## trmt2a (tRNA (uracil(54)-C(5))-methyltransferase) in Danio rerio

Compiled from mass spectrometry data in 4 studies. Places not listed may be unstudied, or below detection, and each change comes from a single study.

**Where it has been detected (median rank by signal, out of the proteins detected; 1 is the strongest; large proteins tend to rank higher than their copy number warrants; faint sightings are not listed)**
• larval trunk	rank 1300 of 5700 (1 study)
• PAC2 cells	rank 2500 of 6400 (1 study)
• larva	rank 3200 of 6000 (1 study)
• liver	rank 3400 of 5200 (1 study)